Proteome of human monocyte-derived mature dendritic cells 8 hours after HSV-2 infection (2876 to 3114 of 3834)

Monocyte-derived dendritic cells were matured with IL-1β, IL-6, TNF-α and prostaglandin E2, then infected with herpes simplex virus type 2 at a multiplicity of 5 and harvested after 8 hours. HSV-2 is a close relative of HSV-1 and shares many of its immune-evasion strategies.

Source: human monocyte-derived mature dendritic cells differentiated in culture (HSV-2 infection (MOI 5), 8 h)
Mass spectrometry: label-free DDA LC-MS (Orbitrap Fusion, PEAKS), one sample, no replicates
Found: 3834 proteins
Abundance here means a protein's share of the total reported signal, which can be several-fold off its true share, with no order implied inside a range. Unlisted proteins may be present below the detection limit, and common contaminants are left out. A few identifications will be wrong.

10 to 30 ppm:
AAK1 (AP2-associated protein kinase 1) [Q2M2I8]
ABCB7 (Iron-sulfur clusters transporter ABCB7, mitochondrial) [O75027]
ABCF2 (ATP-binding cassette sub-family F member 2) [Q9UG63]
ABHD6 (Monoacylglycerol lipase ABHD6) [Q9BV23]
ACADSB (Short/branched chain specific acyl-CoA dehydrogenase, mitochondrial) [P45954]
ACY1 (Aminoacylase) [A0A1B0GU86]
AK4 (Adenylate kinase 4, mitochondrial) [P27144]
ALAS1 (5-aminolevulinate synthase, non-specific, mitochondrial) [P13196]
ANKHD1 (Ankyrin repeat and KH domain-containing protein 1) [Q8IWZ3]
ANO10 (Anoctamin-10) [Q9NW15]
ARAF (Serine/threonine-protein kinase A-Raf) [P10398]
ARHGAP31 (Rho GTPase-activating protein 31) [Q2M1Z3]
ARIH2 (E3 ubiquitin-protein ligase ARIH2) [O95376]
ASAP2 (Arf-GAP with SH3 domain, ANK repeat and PH domain-containing protein 2) [O43150]
ASRGL1 (Isoaspartyl peptidase/L-asparaginase) [Q7L266]
ATL2 (Atlastin-2) [Q8NHH9]
ATP6AP2 (Renin receptor) [A0A1B0GVC7]
AUP1 (Lipid droplet-regulating VLDL assembly factor AUP1) [Q9Y679]
BCKDHA (2-oxoisovalerate dehydrogenase subunit alpha, mitochondrial) [P12694]
BECN1 (Beclin-1) [Q14457]
BIN1 (Myc box-dependent-interacting protein 1) [O00499]
BOLA2 (BolA-like protein 2) [A0A087WZT3]
BORCS7-ASMT (BORCS7-ASMT readthrough (NMD candidate)) [A0A0B4J1R7]
CARD9 (Caspase recruitment domain-containing protein 9) [Q9H257]
CARS2 (Probable cysteine--tRNA ligase, mitochondrial) [Q9HA77]
CASP8 (Caspase-8) [Q14790]
CCM2 (Cerebral cavernous malformations 2 protein) [A0A0A0MT72]
CD2AP (CD2-associated protein) [Q9Y5K6]
CD80 (T-lymphocyte activation antigen CD80) [P33681]
CD82 (CD82 antigen) [P27701]
CD99L2 (CD99 antigen-like protein 2) [Q8TCZ2]
CDK11A (Cyclin-dependent kinase 11A) [Q5QPR4]
CDK2 (Cyclin-dependent kinase 2) [P24941]
CELF1 (CUG triplet repeat RNA binding protein 1 isoform CRA_c) [G5EA30]
CHCHD4 (Mitochondrial intermembrane space import and assembly protein 40) [Q8N4Q1]
CHST7 (Carbohydrate sulfotransferase 7) [Q9NS84]
CIAO2B (Cytosolic iron-sulfur assembly component 2B) [Q9Y3D0]
CLIC6 (Chloride intracellular channel protein 6) [Q96NY7]
CLMN (Calmin) [Q96JQ2]
CLPX (ATP-dependent clpX-like chaperone, mitochondrial) [O76031]
CNN3 (Calponin-3) [Q15417]
COG7 (Conserved oligomeric Golgi complex subunit 7) [P83436]
COQ5 (2-methoxy-6-polyprenyl-1,4-benzoquinol methylase, mitochondrial) [Q5HYK3]
CREB1 (Cyclic AMP-responsive element-binding protein 1) [P16220]
CRYL1 (Lambda-crystallin homolog) [Q9Y2S2]
CTDP1 (RNA polymerase II subunit A C-terminal domain phosphatase) [K7EJD2]
CWF19L1 (CWF19-like protein 1) [Q69YN2]
DCUN1D3 (DCN1-like protein 3) [Q8IWE4]
DEF6 (Differentially expressed in FDCP 6 homolog) [Q9H4E7]
DHODH (Dihydroorotate dehydrogenase (quinone) mitochondrial) [I3NI32]
DHRS7B (Dehydrogenase/reductase SDR family member 7B) [A0A0C4DGQ8]
DHX29 (ATP-dependent RNA helicase DHX29) [A0A087WYN9]
DNAJC9 (DnaJ homolog subfamily C member 9) [Q8WXX5]
DOK1 (Docking protein 1) [Q99704]
DSP (Desmoplakin) [P15924]
E9PSI1 (Transmembrane 9 superfamily member)
ECI2 (Enoyl-CoA delta isomerase 2) [O75521]
EDC3 (Enhancer of mRNA-decapping protein 3) [Q96F86]
EIF1B (Eukaryotic translation initiation factor 1b) [O60739]
EIF2AK2 (Interferon-induced, double-stranded RNA-activated protein kinase) [P19525]
EIF4G3 (Eukaryotic translation initiation factor 4 gamma 3) [O43432]
EMC4 (ER membrane protein complex subunit 4) [Q5J8M3]
EMC7 (Endoplasmic reticulum membrane protein complex subunit 7) [Q9NPA0]
ENOSF1 (Mitochondrial enolase superfamily member 1) [Q7L5Y1]
ERLIN1 (Erlin-1) [O75477]
ERMP1 (Endoplasmic reticulum metallopeptidase 1) [Q7Z2K6]
EXOC4 (Exocyst complex component 4) [Q96A65]
EXOSC10 (Exosome complex component 10) [Q01780]
FADS2 (Acyl-CoA 6-desaturase) [O95864]
FAHD2A (Oxaloacetate tautomerase FAHD2A, mitochondrial) [Q96GK7]
FAM114A2 (Protein FAM114A2) [Q9NRY5]
FAM136A (Protein FAM136A) [Q96C01]
FAS (Tumor necrosis factor receptor superfamily member 6) [P25445]
FCGRT (IgG receptor FcRn large subunit p51) [P55899]
FCHO2 (F-BAR domain only protein 2) [Q0JRZ9]
FDX1 (Adrenodoxin, mitochondrial) [P10109]
FECH (Ferrochelatase, mitochondrial) [P22830]
FLOT2 (Flotillin-2) [Q14254]
FN3KRP (Ketosamine-3-kinase) [Q9HA64]
FNDC3B (Fibronectin type III domain-containing protein 3B) [Q53EP0]
GADD45GIP1 (Large ribosomal subunit protein mL64) [Q8TAE8]
GALK2 (N-acetylgalactosamine kinase) [B7ZAX5]
GALNT7 (N-acetylgalactosaminyltransferase 7) [Q86SF2]
GLIPR1 (Glioma pathogenesis-related protein 1) [P48060]
GNE (Bifunctional UDP-N-acetylglucosamine 2-epimerase/N-acetylmannosamine kinase) [Q9Y223]
GPAT3 (Glycerol-3-phosphate acyltransferase 3) [Q53EU6]
GPHN (Gephyrin) [H0YJ30]
GSTT1 (Glutathione S-transferase theta-1) [P30711]
GTF2E2 (Transcription initiation factor IIE subunit beta) [P29084]
H1-2 (Histone H1.2) [P16403]
HMBS (Porphobilinogen deaminase) [F5GY90]
HNRNPLL (Heterogeneous nuclear ribonucleoprotein L-like) [B7WPG3]
HPS5 (BLOC-2 complex member HPS5) [Q9UPZ3]
IFIT5 (Interferon-induced protein with tetratricopeptide repeats 5) [Q13325]
IKZF1 (DNA-binding protein Ikaros) [Q13422]
IMPACT (Protein IMPACT) [Q9P2X3]
ITCH (E3 ubiquitin-protein ligase Itchy homolog) [Q96J02]
ITPR1 (Inositol 1,4,5-trisphosphate-gated calcium channel ITPR1) [Q14643]
JAK2 (Tyrosine-protein kinase JAK2) [O60674]
KLF13 (Krueppel-like factor 13) [Q9Y2Y9]
LANCL1 (Glutathione S-transferase LANCL1) [O43813]
LRMP (Lymphoid-restricted membrane protein) [A0A1B0GU45]
LRRC8C (Volume-regulated anion channel subunit LRRC8C) [Q8TDW0]
LRRK1 (Leucine-rich repeat serine/threonine-protein kinase 1) [Q38SD2]
MAGED2 (Melanoma-associated antigen D2) [Q5H909]
MAN2A1 (Alpha-mannosidase 2) [Q16706]
MAOB (Amine oxidase [flavin-containing] B) [P27338]
MAP3K20 (Mitogen-activated protein kinase kinase kinase 20) [Q9NYL2]
MAPKAPK2 (MAP kinase-activated protein kinase 2) [P49137]
MBP (Myelin basic protein) [J3KS94]
MECP2 (Methyl-CpG-binding protein 2) [P51608]
MGAT2 (Alpha-1,6-mannosyl-glycoprotein 2-beta-N-acetylglucosaminyltransferase) [Q10469]
MIB1 (E3 ubiquitin-protein ligase MIB1) [Q86YT6]
MICALL1 (MICAL-like protein 1) [Q8N3F8]
MICOS13 (MICOS complex subunit MIC13) [Q5XKP0]
MPP1 (55 kDa erythrocyte membrane protein) [Q00013]
MRPL15 (Large ribosomal subunit protein uL15m) [Q9P015]
MRPL24 (Large ribosomal subunit protein uL24m) [Q96A35]
MTHFS (5-formyltetrahydrofolate cyclo-ligase) [A0A0U1RQM3]
MVB12A (Multivesicular body subunit 12A) [E9PQA6]
MVK (Mevalonate kinase) [F5H8H2]
MYD88 (Myeloid differentiation primary response protein MyD88) [A0A0A0MS70]
MYO5A (Unconventional myosin-Va) [F8WE88]
NAA25 (N-alpha-acetyltransferase 25, NatB auxiliary subunit) [Q14CX7]
NASP (Nuclear autoantigenic sperm protein) [P49321]
NBAS (NBAS subunit of NRZ tethering complex) [A2RRP1]
NDUFAF2 (NADH dehydrogenase [ubiquinone] 1 alpha subcomplex assembly factor 2) [Q8N183]
NELFA (Negative elongation factor A) [A0A0C4DFX9]
NMD3 (60S ribosomal export protein NMD3) [Q96D46]
NOTCH2 (Neurogenic locus notch homolog protein 2) [Q04721]
NTMT1 (N-terminal Xaa-Pro-Lys N-methyltransferase 1) [Q9BV86]
NUDT4 (Diphosphoinositol polyphosphate phosphohydrolase 2) [Q9NZJ9]
NUP153 (Nuclear pore complex protein Nup153) [P49790]
NUP98 (Nuclear pore complex protein Nup98-Nup96) [P52948]
OSBPL9 (Oxysterol-binding protein-related protein 9) [Q96SU4]
OTUD4 (OTU domain-containing protein 4) [Q01804]
PAK1 (Serine/threonine-protein kinase PAK 1) [Q13153]
PARVB (Beta-parvin) [Q9HBI1]
PCBP2 (Poly(rC)-binding protein 2) [Q15366]
PDHX (Pyruvate dehydrogenase protein X component, mitochondrial) [O00330]
PDP1 ([Pyruvate dehydrogenase [acetyl-transferring]]-phosphatase 1, mitochondrial) [Q9P0J1]
PEDS1-UBE2V1 (HCG2044781) [I3L0A0]
PEX11B (Peroxisomal membrane protein 11B) [O96011]
PGM3 (Phosphoacetylglucosamine mutase) [O95394]
PIGS (GPI-anchor transamidase component PIGS) [Q96S52]
PIP4P1 (Type 1 phosphatidylinositol 4,5-bisphosphate 4-phosphatase) [Q86T03]
PKD2 (Polycystin-2) [Q13563]
PLD3 (5'-3' exonuclease PLD3) [Q8IV08]
PNPT1 (Polyribonucleotide nucleotidyltransferase 1, mitochondrial) [Q8TCS8]
PPME1 (Protein phosphatase methylesterase 1) [Q9Y570]
PRKDC (DNA-dependent protein kinase catalytic subunit) [P78527]
PTBP1 (Polypyrimidine tract-binding protein 1) [A0A0U1RRM4]
PTDSS1 (Phosphatidylserine synthase 1) [P48651]
PTMA (Prothymosin alpha) [P06454]
RAB22A (Ras-related protein Rab-22A) [Q9UL26]
RAB2B (Ras-related protein Rab-2B) [Q8WUD1]
RABEP1 (Rab GTPase-binding effector protein 1) [Q15276]
RABGEF1 (Rab5 GDP/GTP exchange factor) [E9PFK9]
RAF1 (RAF proto-oncogene serine/threonine-protein kinase) [P04049]
RANBP10 (Ran-binding protein 10) [R4GMX8]
RANBP9 (Ran-binding protein 9) [Q96S59]
RBBP9 (Serine hydrolase RBBP9) [O75884]
RBM10 (RNA-binding protein 10) [P98175]
RBM47 (RNA-binding protein 47) [A0AV96]
RBM6 (RNA-binding protein 6) [P78332]
RCOR1 (REST corepressor 1) [Q9UKL0]
RETSAT (All-trans-retinol 13,14-reductase) [Q6NUM9]
RGS19 (Regulator of G-protein signaling 19) [P49795]
RHOB (Rho-related GTP-binding protein RhoB) [P62745]
RHOT2 (Mitochondrial Rho GTPase 2) [Q8IXI1]
RNF170 (E3 ubiquitin-protein ligase RNF170) [Q96K19]
RTF1 (RNA polymerase-associated protein RTF1 homolog) [Q92541]
RTN1 (Reticulon-1) [Q16799]
RUNX3 (Runt-related transcription factor 3) [Q13761]
SAFB2 (Scaffold attachment factor B2) [Q14151]
SAMD9L (Sterile alpha motif domain-containing protein 9-like) [Q8IVG5]
SCAMP1 (Secretory carrier-associated membrane protein 1) [O15126]
SCLY (Selenocysteine lyase) [A0A0A0MQU4]
SCRIB (Protein scribble homolog) [Q14160]
SCYL2 (SCY1-like protein 2) [Q6P3W7]
SELENOS (Selenoprotein S) [A0A182DWI4]
SERINC1 (Serine incorporator 1) [Q9NRX5]
SGSH (N-sulphoglucosamine sulphohydrolase) [P51688]
SHOC2 (Leucine-rich repeat protein SHOC-2) [Q9UQ13]
SIPA1L1 (Signal-induced proliferation-associated 1-like protein 1) [O43166]
SKIC2 (Superkiller complex protein 2) [Q15477]
SLC25A19 (Mitochondrial thiamine pyrophosphate carrier) [Q9HC21]
SLC4A7 (Anion exchange protein) [A0A0A0MST8]
SMG9 (Nonsense-mediated mRNA decay factor SMG9) [Q9H0W8]
SMNDC1 (Survival of motor neuron-related-splicing factor 30) [O75940]
SNX29 (Sorting nexin-29) [Q8TEQ0]
SPART (Spartin) [Q8N0X7]
SRGN (Serglycin) [P10124]
ST3GAL1 (CMP-N-acetylneuraminate-beta-galactosamide-alpha-2,3-sialyltransferase 1) [Q11201]
STING1 (Stimulator of interferon genes protein) [Q86WV6]
STK38L (Serine/threonine-protein kinase 38-like) [Q9Y2H1]
STK39 (STE20/SPS1-related proline-alanine-rich protein kinase) [Q9UEW8]
STX5 (Syntaxin-5) [Q13190]
TACC1 (Transforming acidic coiled-coil-containing protein 1) [O75410]
TAF10 (Transcription initiation factor TFIID subunit 10) [Q12962]
TAPT1 (Transmembrane anterior posterior transformation protein 1 homolog) [Q6NXT6]
TBC1D15 (TBC1 domain family member 15) [Q8TC07]
TBC1D22A (TBC1 domain family member 22A) [A0A0A0MRY0]
TIMMDC1 (Complex I assembly factor TIMMDC1, mitochondrial) [Q9NPL8]
TMEM165 (Transmembrane protein 165) [V9GY93]
TNFAIP8L2 (Tumor necrosis factor alpha-induced protein 8-like protein 2) [Q6P589]
TNFRSF4 (Tumor necrosis factor receptor superfamily member 4) [P43489]
TRAF2 (TNF receptor-associated factor 2) [Q12933]
TRAF6 (TNF receptor-associated factor 6) [Q9Y4K3]
TRIM4 (E3 ubiquitin-protein ligase TRIM4) [Q9C037]
TRIP12 (E3 ubiquitin-protein ligase TRIP12) [Q14669]
TRRAP (Transformation/transcription domain-associated protein) [F2Z2U4]
TSPAN15 (Tetraspanin-15) [O95858]
UBASH3B (Ubiquitin-associated and SH3 domain-containing protein B) [Q8TF42]
UBE2F (NEDD8-conjugating enzyme UBE2F) [C9J9P8]
UBE2R2 (Ubiquitin-conjugating enzyme E2 R2) [Q712K3]
UBLCP1 (Ubiquitin-like domain-containing CTD phosphatase 1) [Q8WVY7]
UBQLN4 (Ubiquilin-4) [Q9NRR5]
UEVLD (Ubiquitin-conjugating enzyme E2 variant 3) [Q8IX04]
UFSP2 (Ufm1-specific protease 2) [Q9NUQ7]
UMPS (Uridine 5'-monophosphate synthase) [P11172]
UNC13D (Protein unc-13 homolog D) [Q70J99]
UNC45A (Protein unc-45 homolog A) [Q9H3U1]
VPS26C (Vacuolar protein sorting-associated protein 26C) [O14972]
WASH6P (WAS protein family homolog 6) [Q9NQA3]
WDR11 (WD repeat-containing protein 11) [Q9BZH6]
WDR26 (WD repeat-containing protein 26) [Q9H7D7]
WDR6 (tRNA (34-2'-O)-methyltransferase regulator WDR6) [Q9NNW5]
YARS2 (Tyrosine--tRNA ligase, mitochondrial) [Q9Y2Z4]
YTHDF2 (YTH domain-containing family protein 2) [Q9Y5A9]
ZC3H4 (Zinc finger CCCH domain-containing protein 4) [Q9UPT8]
ZDHHC13 (Palmitoyltransferase ZDHHC13) [Q8IUH4]
ZFPL1 (Zinc finger protein-like 1) [O95159]
ZFYVE16 (Zinc finger FYVE domain-containing protein 16) [Q7Z3T8]
ZMAT2 (Zinc finger matrin-type protein 2) [Q96NC0]
ZNF326 (DBIRD complex subunit ZNF326) [Q5BKZ1]
ZNF706 (Zinc finger protein 706) [Q9Y5V0]
ZNRF2 (E3 ubiquitin-protein ligase ZNRF2) [Q8NHG8]
ZRANB2 (Zinc finger Ran-binding domain-containing protein 2) [O95218]